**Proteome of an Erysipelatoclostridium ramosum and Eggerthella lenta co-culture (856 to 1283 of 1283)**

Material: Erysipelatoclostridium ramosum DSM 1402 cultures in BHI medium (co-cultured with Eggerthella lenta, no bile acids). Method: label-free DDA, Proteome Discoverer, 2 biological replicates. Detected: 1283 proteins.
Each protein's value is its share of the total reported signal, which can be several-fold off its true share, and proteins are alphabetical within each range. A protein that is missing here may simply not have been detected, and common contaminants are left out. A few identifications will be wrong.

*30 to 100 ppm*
* aguA, agmatine deiminase
* ahpC, peroxiredoxin from Eggerthella lenta
* apt, adenine phosphoribosyltransferase
* argJ, bifunctional ornithine acetyltransferase/N-acetylglutamate synthase
* aspC, pyridoxal phosphate-dependent aminotransferase
* coaBC, bifunctional phosphopantothenoylcysteine decarboxylase/phosphopantothenate--cysteine ligase CoaBC from Eggerthella lenta
* dnaX, DNA polymerase III subunit gamma/tau
* dut, dUTP diphosphatase
* galT, UDP-glucose--hexose-1-phosphate uridylyltransferase
* hemB, porphobilinogen synthase
* hisC, histidinol-phosphate transaminase
* hisH, imidazole glycerol phosphate synthase subunit HisH
* hpt, hypoxanthine phosphoribosyltransferase from Eggerthella lenta
* map, type I methionyl aminopeptidase
* miaB, tRNA (N6-isopentenyl adenosine(37)-C2)-methylthiotransferase MiaB
* murE, UDP-N-acetylmuramoyl-L-alanyl-D-glutamate--2,6-diaminopimelate ligase
* nnrD, bifunctional ADP-dependent NAD(P)H-hydrate dehydratase/NAD(P)H-hydrate epimerase
* prfB, peptide chain release factor 2
* purF, amidophosphoribosyltransferase
* rdgB, RdgB/HAM1 family non-canonical purine NTP pyrophosphatase
* tatA, twin-arginine translocase TatA/TatE family subunit
* tdk, thymidine kinase
* thrB, homoserine kinase
* trmB, tRNA (guanosine(46)-N7)-methyltransferase TrmB
* WP_003534396.1, YmdB family metallophosphoesterase
* WP_003534410.1, helix-turn-helix domain-containing protein
* WP_003534503.1, hypothetical protein
* WP_003534633.1, WYL domain-containing protein
* WP_003534893.1, GyrI-like domain-containing protein
* WP_003534905.1, cytidylate kinase-like family protein
* WP_003535030.1, 6-phospho-beta-glucosidase
* WP_003535233.1, P1 family peptidase
* WP_003535465.1, stage 0 sporulation family protein
* WP_003535532.1, GNAT family N-acetyltransferase
* WP_003536129.1, esterase family protein
* WP_003536534.1, response regulator transcription factor
* WP_003536784.1, XRE family transcriptional regulator
* WP_003537426.1, inorganic diphosphatase
* WP_003537719.1, metalloregulator ArsR/SmtB family transcription factor
* WP_003537951.1, FadR family transcriptional regulator
* WP_003538307.1, polyprenyl synthetase family protein
* WP_003538450.1, Stp1/IreP family PP2C-type Ser/Thr phosphatase
* WP_003538631.1, PHP domain-containing protein
* WP_003538642.1, HAD-IIB family hydrolase
* WP_003539517.1, PTS sugar transporter subunit IIB
* WP_008791330.1, glycoside hydrolase family 32 protein
* WP_008791404.1, 5-methyltetrahydropteroyltriglutamate--homocysteine S-methyltransferase
* WP_008791739.1, Asp23/Gls24 family envelope stress response protein
* WP_008791814.1, ATP-binding cassette domain-containing protein
* WP_008792382.1, DHH family phosphoesterase
* WP_008792590.1, ACT domain-containing protein
* WP_008792769.1, RNA methyltransferase
* WP_008792776.1, TIGR03905 family TSCPD domain-containing protein
* WP_009300605.1, metal-dependent transcriptional regulator
* WP_009304368.1, cupin domain-containing protein
* WP_009305035.1, hypothetical protein
* WP_009305365.1, universal stress protein
* WP_009305599.1, MarR family transcriptional regulator
* WP_009306406.1, Mrp/NBP35 family ATP-binding protein
* WP_009306434.1, ATP-grasp domain-containing protein
* WP_009306517.1, DUF917 domain-containing protein
* WP_009306925.1, HD family phosphohydrolase
* WP_009608033.1, aminopeptidase 1
* WP_009609472.1, radical SAM protein
* WP_012809450.1, DNA polymerase III subunit beta from Eggerthella lenta
* WP_012809454.1, peptidylprolyl isomerase from Eggerthella lenta
* WP_015760039.1, ABC transporter permease from Eggerthella lenta
* WP_015760481.1, DAK2 domain-containing protein from Eggerthella lenta
* WP_015760645.1, indolepyruvate oxidoreductase subunit beta
* WP_015760725.1, aldo/keto reductase
* WP_015760873.1, type I-C CRISPR-associated protein Cas7/Csd2 from Eggerthella lenta
* WP_015760982.1, N-acetylmannosamine-6-phosphate 2-epimerase
* WP_015761223.1, histidine decarboxylase, pyruvoyl type from Eggerthella lenta
* WP_015761340.1, alpha/beta hydrolase
* WP_015761349.1, PFL family protein from Eggerthella lenta
* WP_015761408.1, sulfide/dihydroorotate dehydrogenase-like FAD/NAD-binding protein from Eggerthella lenta
* WP_029479942.1, U32 family peptidase
* WP_050754559.1, hypothetical protein from Erysipelatoclostridium ramosum
* WP_118671839.1, YhgE/Pip domain-containing protein
* WP_197054159.1, cell division ATP-binding protein FtsE
* WP_201899945.1, DUF362 domain-containing protein from Erysipelatoclostridium ramosum
* WP_201900446.1, ROK family protein from Erysipelatoclostridium ramosum
* WP_201900450.1, D-2-hydroxyacid dehydrogenase from Erysipelatoclostridium ramosum
* WP_233637988.1, L,D-transpeptidase/peptidoglycan binding protein from Erysipelatoclostridium ramosum
* yidA_4, Cof-type HAD-IIB family hydrolase

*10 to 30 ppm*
* ahcY, adenosylhomocysteinase from Eggerthella lenta
* argC, N-acetyl-gamma-glutamyl-phosphate reductase
* aroE, shikimate dehydrogenase from Erysipelatoclostridium ramosum
* aroF, 3-deoxy-7-phosphoheptulonate synthase
* cadA, cadmium-translocating P-type ATPase
* coaBC, bifunctional phosphopantothenoylcysteine decarboxylase/phosphopantothenate--cysteine ligase CoaBC from Erysipelatoclostridium ramosum
* coaX, type III pantothenate kinase
* ddl, D-alanine--D-alanine ligase from Eggerthella lenta
* dtd, D-aminoacyl-tRNA deacylase
* dus, tRNA dihydrouridine synthase DusB
* dxs, 1-deoxy-D-xylulose-5-phosphate synthase from Eggerthella lenta
* engB, ribosome biogenesis GTP-binding protein YihA/YsxC
* frlR, GntR family transcriptional regulator
* gatA, Asp-tRNA(Asn)/Glu-tRNA(Gln) amidotransferase subunit GatA from Eggerthella lenta
* hemC, hydroxymethylbilane synthase from Erysipelatoclostridium ramosum
* hisA, 1-(5-phosphoribosyl)-5-[(5-phosphoribosylamino)methylideneamino]imidazole-4-carboxamide isomerase
* hisF, imidazole glycerol phosphate synthase subunit HisF
* ispF, 2-C-methyl-D-erythritol 2,4-cyclodiphosphate synthase
* lexA, transcriptional repressor LexA
* lytR_1, LCP family protein from Erysipelatoclostridium ramosum
* lytR_2, LCP family protein
* metE, 5-methyltetrahydropteroyltriglutamate--homocysteine S-methyltransferase
* miaA, tRNA (adenosine(37)-N6)-dimethylallyltransferase MiaA
* moaC, cyclic pyranopterin monophosphate synthase MoaC from Eggerthella lenta
* mreC, rod shape-determining protein MreC
* mtaB, tRNA (N(6)-L-threonylcarbamoyladenosine(37)-C(2))-methylthiotransferase MtaB
* murF, UDP-N-acetylmuramoyl-tripeptide--D-alanyl-D-alanine ligase
* nadE, NAD(+) synthase from Erysipelatoclostridium ramosum
* nagA, N-acetylglucosamine-6-phosphate deacetylase from Eggerthella lenta
* nth, endonuclease III from Erysipelatoclostridium ramosum
* nusB, transcription antitermination factor NusB
* panB, 3-methyl-2-oxobutanoate hydroxymethyltransferase
* polC, PolC-type DNA polymerase III
* potA, ABC transporter ATP-binding protein
* ppk, polyphosphate kinase 1
* ppk1, polyphosphate kinase 1
* prmC, peptide chain release factor N(5)-glutamine methyltransferase
* proB, glutamate 5-kinase
* proC, pyrroline-5-carboxylate reductase from Eggerthella lenta
* purN, phosphoribosylglycinamide formyltransferase
* queD, 6-carboxytetrahydropterin synthase QueD from Erysipelatoclostridium ramosum
* recN, DNA repair protein RecN from Erysipelatoclostridium ramosum
* recX, RecX family transcriptional regulator
* rfbD, dTDP-4-dehydrorhamnose reductase
* rimP, ribosome maturation factor RimP
* rlmCD_3, 23S rRNA (uracil(1939)-C(5))-methyltransferase RlmD
* rnr, ribonuclease R
* rsfS, ribosome silencing factor
* rsmB, 16S rRNA (cytosine(967)-C(5))-methyltransferase RsmB
* sufS, cysteine desulfurase
* tagD, glycerol-3-phosphate cytidylyltransferase
* topB, DNA topoisomerase III from Erysipelatoclostridium ramosum
* treR, trehalose operon repressor
* vanC, D-alanine--D-serine ligase VanG
* WP_003534536.1, DUF177 domain-containing protein
* WP_003534589.1, hypothetical protein
* WP_003535006.1, replicative DNA helicase
* WP_003535140.1, TatD family hydrolase
* WP_003535425.1, YggS family pyridoxal phosphate-dependent enzyme
* WP_003535530.1, Jag N-terminal domain-containing protein
* WP_003535601.1, response regulator transcription factor
* WP_003535839.1, family 1 glycosylhydrolase
* WP_003536142.1, FAD-dependent oxidoreductase
* WP_003536175.1, sucrose-specific PTS transporter subunit IIBC
* WP_003536301.1, permease-like cell division protein FtsX
* WP_003536342.1, nitroreductase family protein
* WP_003536351.1, anaerobic ribonucleoside triphosphate reductase
* WP_003536411.1, Nif3-like dinuclear metal center hexameric protein
* WP_003536433.1, Cof-type HAD-IIB family hydrolase
* WP_003536450.1, LPXTG cell wall anchor domain-containing protein
* WP_003536455.1, hypothetical protein
* WP_003536579.1, MBL fold metallo-hydrolase
* WP_003536617.1, YitT family protein
* WP_003536723.1, L-serine ammonia-lyase, iron-sulfur-dependent, subunit alpha
* WP_003536783.1, prephenate dehydrogenase
* WP_003537014.1, glycerophosphodiester phosphodiesterase
* WP_003537052.1, alpha-glucosidase
* WP_003537082.1, aminotransferase class I/II-fold pyridoxal phosphate-dependent enzyme
* WP_003537100.1, response regulator transcription factor
* WP_003537275.1, DegV family protein
* WP_003537278.1, fumarate hydratase
* WP_003537337.1, GntR family transcriptional regulator
* WP_003537718.1, cysteine hydrolase family protein
* WP_003537914.1, tRNA (adenosine(37)-N6)-threonylcarbamoyltransferase complex ATPase subunit type 1 TsaE
* WP_003537944.1, TfoX/Sxy family protein
* WP_003537960.1, helix-turn-helix domain-containing protein
* WP_003537988.1, CoA-binding protein
* WP_003538106.1, DUF1292 domain-containing protein
* WP_003538186.1, DUF948 domain-containing protein
* WP_003538311.1, TlyA family RNA methyltransferase
* WP_003538765.1, cupin domain-containing protein
* WP_003538989.1, MarR family transcriptional regulator
* WP_003539342.1, ATP-dependent 6-phosphofructokinase
* WP_003539457.1, lactose-specific PTS transporter subunit EIIC
* WP_003539556.1, oxidoreductase
* WP_008791243.1, Cof-type HAD-IIB family hydrolase
* WP_008791301.1, HAD-IIB family hydrolase
* WP_008791552.1, methionine synthase
* WP_008791755.1, isoprenyl transferase
* WP_008791899.1, glycosyltransferase
* WP_008792229.1, MarR family transcriptional regulator
* WP_008792262.1, C40 family peptidase
* WP_008792379.1, DUF1307 domain-containing protein
* WP_008792533.1, ABC transporter ATP-binding protein
* WP_008792592.1, GNAT family N-acetyltransferase from Erysipelatoclostridium ramosum
* WP_008792597.1, GTP pyrophosphokinase family protein
* WP_008793022.1, PTS fructose transporter subunit IIC
* WP_009009018.1, ATP phosphoribosyltransferase regulatory subunit from Erysipelatoclostridium ramosum
* WP_009300020.1, M20 family metallopeptidase
* WP_009300032.1, heavy metal-binding domain-containing protein
* WP_009300752.1, type I CRISPR-associated protein Cas7
* WP_009304145.1, acyl carrier protein
* WP_009304172.1, hypothetical protein
* WP_009304369.1, AMP-binding protein
* WP_009304491.1, GNAT family N-acetyltransferase
* WP_009304913.1, chorismate mutase
* WP_009305279.1, 4Fe-4S dicluster domain-containing protein
* WP_009305284.1, iron-sulfur cluster assembly scaffold protein
* WP_009305415.1, DUF917 domain-containing protein
* WP_009305668.1, LemA family protein
* WP_009305678.1, PilT/PilU family type 4a pilus ATPase
* WP_009306025.1, 2-oxoacid:acceptor oxidoreductase family protein
* WP_009306177.1, LysR family transcriptional regulator
* WP_009306439.1, XdhC family protein
* WP_009306822.1, DUF47 family protein
* WP_009306844.1, ribonucleoside triphosphate reductase
* WP_009306854.1, Cof-type HAD-IIB family hydrolase
* WP_009306964.1, DegV family protein
* WP_009306989.1, FHA domain-containing protein
* WP_009306992.1, amino acid-binding protein
* WP_009607949.1, GatB/YqeY domain-containing protein
* WP_009608089.1, hypothetical protein
* WP_009608516.1, hypothetical protein
* WP_009608655.1, dihydroorotate dehydrogenase electron transfer subunit
* WP_009608896.1, class I tRNA ligase family protein
* WP_009609026.1, glucose-6-phosphate isomerase
* WP_009609141.1, hypothetical protein
* WP_015759781.1, type II/IV secretion system protein from Eggerthella lenta
* WP_015760075.1, hydantoinase/oxoprolinase family protein from Eggerthella lenta
* WP_015760304.1, putative manganese-dependent inorganic diphosphatase
* WP_015760309.1, bacterioferritin
* WP_015760411.1, methyltransferase domain-containing protein from Eggerthella lenta
* WP_015760415.1, amino acid ABC transporter ATP-binding protein from Eggerthella lenta
* WP_015760492.1, hypothetical protein from Eggerthella lenta
* WP_015760644.1, thiamine pyrophosphate TPP-binding domain-containing protein
* WP_015760900.1, winged helix-turn-helix transcriptional regulator from Eggerthella lenta
* WP_015760902.1, ABC transporter ATP-binding protein
* WP_015760974.1, hypothetical protein from Eggerthella lenta
* WP_015761146.1, 23S rRNA (guanosine(2251)-2'-O)-methyltransferase RlmB from Eggerthella lenta
* WP_015761219.1, MoxR family ATPase
* WP_015761239.1, YegP family protein from Eggerthella lenta
* WP_020994476.1, CamS family sex pheromone protein
* WP_022008006.1, fructose bisphosphate aldolase from Erysipelatoclostridium ramosum
* WP_041691645.1, ABC transporter ATP-binding protein from Eggerthella lenta
* WP_049760240.1, ParB/RepB/Spo0J family partition protein from Eggerthella lenta
* WP_117561277.1, homocysteine S-methyltransferase family protein
* WP_117791894.1, SDR family oxidoreductase from Erysipelatoclostridium ramosum
* WP_118248999.1, hypothetical protein from Erysipelatoclostridium ramosum
* WP_118263759.1, penicillin-binding protein 2 from Erysipelatoclostridium ramosum
* WP_157011223.1, DNA topoisomerase (ATP-hydrolyzing) subunit B
* WP_174262982.1, phosphotransferase from Eggerthella lenta
* WP_201899558.1, HAD family hydrolase from Erysipelatoclostridium ramosum
* WP_201899700.1, GNAT family N-acetyltransferase from Erysipelatoclostridium ramosum
* WP_201899844.1, PTS transporter subunit EIIC from Erysipelatoclostridium ramosum
* WP_201899938.1, HAD family hydrolase from Erysipelatoclostridium ramosum
* WP_201899963.1, ABC transporter permease subunit from Erysipelatoclostridium ramosum
* WP_201899988.1, DegV family protein from Erysipelatoclostridium ramosum
* WP_201900031.1, class I SAM-dependent rRNA methyltransferase from Erysipelatoclostridium ramosum
* WP_201900357.1, extracellular solute-binding protein from Erysipelatoclostridium ramosum
* WP_201900400.1, NAD(P)-dependent oxidoreductase from Erysipelatoclostridium ramosum
* WP_201900444.1, tyrosine-protein phosphatase from Erysipelatoclostridium ramosum
* WP_201900457.1, hypothetical protein from Erysipelatoclostridium ramosum
* yeaZ, tRNA (adenosine(37)-N6)-threonylcarbamoyltransferase complex dimerization subunit type 1 TsaB
* ylqF, ribosome biogenesis GTPase YlqF
* yqeH, ribosome biogenesis GTPase YqeH

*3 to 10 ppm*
* argC, N-acetyl-gamma-glutamyl-phosphate reductase from Eggerthella lenta
* dacA, diadenylate cyclase CdaA
* gpsA, NAD(P)-dependent glycerol-3-phosphate dehydrogenase from Eggerthella lenta
* hypE, hydrogenase expression/formation protein HypE
* ispD, 2-C-methyl-D-erythritol 4-phosphate cytidylyltransferase
* ispE, 4-(cytidine 5'-diphospho)-2-C-methyl-D-erythritol kinase
* ispH, 4-hydroxy-3-methylbut-2-enyl diphosphate reductase
* leuC, 3-isopropylmalate dehydratase large subunit
* manX_2, PTS fructose transporter subunit IIA
* map_1, methionyl aminopeptidase
* modD, ModD protein
* mraZ, division/cell wall cluster transcriptional repressor MraZ
* murT, MurT ligase domain-containing protein
* pknB, Stk1 family PASTA domain-containing Ser/Thr kinase
* ppaX, pyrophosphatase PpaX
* rex, redox-sensing transcriptional repressor Rex
* rfaH_3, hypothetical protein
* rimM, ribosome maturation factor RimM
* ruvB, Holliday junction branch migration DNA helicase RuvB
* scpB, SMC-Scp complex subunit ScpB
* tsaD, tRNA (adenosine(37)-N6)-threonylcarbamoyltransferase complex transferase subunit TsaD
* vanR, VanR-ABDEGLN family response regulator transcription factor from Erysipelatoclostridium ramosum
* WP_003534469.1, galactose mutarotase
* WP_003534509.1, ATP-binding protein
* WP_003534692.1, antibiotic biosynthesis monooxygenase
* WP_003534869.1, 16S rRNA (uracil(1498)-N(3))-methyltransferase
* WP_003534885.1, GntR family transcriptional regulator
* WP_003534976.1, DEAD/DEAH box helicase
* WP_003535107.1, ChbG/HpnK family deacetylase
* WP_003535121.1, transcriptional regulator Spx
* WP_003535122.1, HD domain-containing protein
* WP_003535138.1, G5 domain-containing protein
* WP_003535191.1, hypothetical protein
* WP_003535263.1, HD domain-containing protein
* WP_003535268.1, S41 family peptidase
* WP_003535536.1, MerR family transcriptional regulator
* WP_003535697.1, diguanylate cyclase
* WP_003535965.1, Cof-type HAD-IIB family hydrolase
* WP_003535995.1, DUF4352 domain-containing protein
* WP_003536097.1, ABC transporter ATP-binding protein
* WP_003536183.1, response regulator transcription factor
* WP_003536247.1, Cys-tRNA(Pro) deacylase
* WP_003536248.1, cob(I)yrinic acid a,c-diamide adenosyltransferase
* WP_003536305.1, transglutaminase-like domain-containing protein
* WP_003536582.1, FAD-dependent oxidoreductase
* WP_003536892.1, DUF4230 domain-containing protein
* WP_003537148.1, tRNA threonylcarbamoyladenosine dehydratase
* WP_003537150.1, alpha/beta fold hydrolase
* WP_003537261.1, hypothetical protein
* WP_003537277.1, MurR/RpiR family transcriptional regulator
* WP_003537335.1, hypothetical protein
* WP_003537431.1, HAD-IIB family hydrolase
* WP_003537496.1, aldo/keto reductase
* WP_003537575.1, HAD family phosphatase
* WP_003537632.1, MarR family transcriptional regulator
* WP_003537715.1, citrate synthase
* WP_003537779.1, Rrf2 family transcriptional regulator
* WP_003537802.1, YlbF family regulator
* WP_003537975.1, peptidylprolyl isomerase
* WP_003538055.1, CvfD/Ygs/GSP13 family RNA-binding post-transcriptional regulator
* WP_003538583.1, ABC transporter ATP-binding protein
* WP_003538702.1, aminoglycoside phosphotransferase family protein
* WP_003538713.1, cytidylate kinase-like family protein
* WP_003538729.1, HAD-IA family hydrolase
* WP_003539005.1, HD domain-containing protein
* WP_008791363.1, dihydrodipicolinate reductase
* WP_008791540.1, 6-phospho-beta-glucosidase
* WP_008791771.1, tRNA 2-thiocytidine biosynthesis protein TtcA from Erysipelatoclostridium ramosum
* WP_008792359.1, pyridoxal phosphate-dependent aminotransferase
* WP_008792403.1, PIG-L family deacetylase
* WP_008792637.1, hypothetical protein from Erysipelatoclostridium ramosum
* WP_009008808.1, hypothetical protein
* WP_009009920.1, 5'-methylthioadenosine/adenosylhomocysteine nucleosidase
* WP_009300006.1, GDSL-type esterase/lipase family protein from Erysipelatoclostridium ramosum
* WP_009300071.1, D-alanyl-D-alanine carboxypeptidase
* WP_009304338.1, acyl-CoA dehydrogenase family protein
* WP_009304717.1, DegV family protein
* WP_009305965.1, glutamine synthetase III
* WP_009306502.1, SDR family NAD(P)-dependent oxidoreductase
* WP_009306899.1, molybdopterin-dependent oxidoreductase
* WP_009307136.1, hypothetical protein
* WP_009607879.1, C40 family peptidase
* WP_009608372.1, DEAD/DEAH box helicase
* WP_015759857.1, carboxymuconolactone decarboxylase family protein from Eggerthella lenta
* WP_015759993.1, molybdopterin-dependent oxidoreductase
* WP_015760474.1, SufD family Fe-S cluster assembly protein from Eggerthella lenta
* WP_015760475.1, insulinase family protein from Eggerthella lenta
* WP_015760772.1, S8 family serine peptidase from Eggerthella lenta
* WP_015761109.1, aminotransferase class III-fold pyridoxal phosphate-dependent enzyme from Eggerthella lenta
* WP_015761248.1, Asp23/Gls24 family envelope stress response protein
* WP_015761257.1, D-2-hydroxyacid dehydrogenase from Eggerthella lenta
* WP_022007732.1, aldo/keto reductase
* WP_022008080.1, HAD family phosphatase from Erysipelatoclostridium ramosum
* WP_029480604.1, hypothetical protein
* WP_054322654.1, terpene cyclase/mutase family protein from Erysipelatoclostridium ramosum
* WP_114522560.1, M60 family metallopeptidase from Eggerthella lenta
* WP_117581412.1, 2-hydroxyacyl-CoA dehydratase from Erysipelatoclostridium ramosum
* WP_118143319.1, ABC transporter ATP-binding protein
* WP_118263765.1, cysteine desulfurase from Erysipelatoclostridium ramosum
* WP_195613831.1, ABC transporter permease from Erysipelatoclostridium ramosum
* WP_201899603.1, DUF4300 family protein from Erysipelatoclostridium ramosum
* WP_201899659.1, ATP-binding cassette domain-containing protein from Erysipelatoclostridium ramosum
* WP_201899721.1, pyridoxamine 5'-phosphate oxidase family protein from Erysipelatoclostridium ramosum
* WP_201899849.1, L,D-transpeptidase family protein from Erysipelatoclostridium ramosum
* WP_201899955.1, glycoside hydrolase family 1 protein from Erysipelatoclostridium ramosum
* WP_201900216.1, pyrimidine-nucleoside phosphorylase from Erysipelatoclostridium ramosum
* WP_211307111.1, 2,3-bisphosphoglycerate-independent phosphoglycerate mutase from Eggerthella lenta
* yurK, GntR family transcriptional regulator from Erysipelatoclostridium ramosum

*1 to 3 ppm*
* gidB, 16S rRNA (guanine(527)-N(7))-methyltransferase RsmG
* hypD, hydrogenase formation protein HypD
* lepA, translation elongation factor 4 from Eggerthella lenta
* mfd, transcription-repair coupling factor
* mobB, molybdopterin-guanine dinucleotide biosynthesis protein B from Eggerthella lenta
* murF, UDP-N-acetylmuramoyl-tripeptide--D-alanyl-D-alanine ligase from Eggerthella lenta
* rbsK, ribokinase
* rlmH, 23S rRNA (pseudouridine(1915)-N(3))-methyltransferase RlmH
* rplX, 50S ribosomal protein L24
* rqcH, fibronectin-binding domain-containing protein
* rsmI, 16S rRNA (cytidine(1402)-2'-O)-methyltransferase
* selA, L-seryl-tRNA(Sec) selenium transferase
* speE, polyamine aminopropyltransferase
* truA, tRNA pseudouridine(38-40) synthase TruA
* WP_003536222.1, ABC transporter ATP-binding protein
* WP_003536530.1, TrkA family potassium uptake protein
* WP_003536739.1, glycoside hydrolase family 1 protein
* WP_003536914.1, 6-phospho-beta-glucosidase
* WP_003537520.1, MurR/RpiR family transcriptional regulator
* WP_003537938.1, hypothetical protein
* WP_003537978.1, TatD family nuclease-associated radical SAM protein
* WP_003538150.1, ABC transporter ATP-binding protein/permease
* WP_003538181.1, bifunctional (p)ppGpp synthetase/guanosine-3',5'-bis(diphosphate) 3'-pyrophosphohydrolase
* WP_003538578.1, GntR family transcriptional regulator
* WP_008791242.1, HAD family phosphatase
* WP_008792067.1, PRD domain-containing protein from Erysipelatoclostridium ramosum
* WP_008792473.1, threonylcarbamoyl-AMP synthase
* WP_008793031.1, PH domain-containing protein
* WP_009299432.1, hypothetical protein
* WP_009299597.1, metallophosphoesterase
* WP_009305341.1, PRC-barrel domain-containing protein
* WP_009305412.1, apolipoprotein N-acyltransferase
* WP_015759833.1, tyrosine-protein phosphatase from Eggerthella lenta
* WP_015760090.1, carbamate kinase from Eggerthella lenta
* WP_015760376.1, aldo/keto reductase from Eggerthella lenta
* WP_015760748.1, NAD(+)/NADH kinase from Eggerthella lenta
* WP_015760894.1, DegT/DnrJ/EryC1/StrS family aminotransferase from Eggerthella lenta
* WP_015760920.1, dTDP-4-dehydrorhamnose reductase from Eggerthella lenta
* WP_015761225.1, arsenate reductase family protein
* WP_015761343.1, glutathione peroxidase from Eggerthella lenta
* WP_015761407.1, NADPH-dependent glutamate synthase from Eggerthella lenta
* WP_015761524.1, DUF1177 domain-containing protein from Eggerthella lenta
* WP_041691630.1, dihydroorotate dehydrogenase from Eggerthella lenta
* WP_114522565.1, helix-turn-helix transcriptional regulator from Eggerthella lenta
* WP_201899741.1, ABC transporter ATP-binding protein/permease from Erysipelatoclostridium ramosum
* WP_201899752.1, hypothetical protein from Erysipelatoclostridium ramosum
* WP_201900409.1, heavy metal translocating P-type ATPase from Erysipelatoclostridium ramosum

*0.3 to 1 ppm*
* thiI, tRNA 4-thiouridine(8) synthase ThiI from Eggerthella lenta
* uvrC, excinuclease ABC subunit UvrC
* WP_003536205.1, ABC transporter ATP-binding protein
* WP_003538491.1, BsaA family SipW-dependent biofilm matrix protein
* WP_009301061.1, HAD-IC family P-type ATPase
* WP_009306639.1, Rrf2 family transcriptional regulator
* WP_009306678.1, hypothetical protein
* WP_015760736.1, antitermination factor NusB
* WP_029481747.1, PTS sugar transporter subunit IIB from Erysipelatoclostridium ramosum
* WP_117561192.1, aldo/keto reductase from Erysipelatoclostridium ramosum
* WP_201900404.1, HAD hydrolase family protein from Erysipelatoclostridium ramosum

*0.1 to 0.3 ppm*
* WP_009305049.1, glutamate--cysteine ligase

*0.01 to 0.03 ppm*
* WP_009608495.1, D-alanine--D-alanine ligase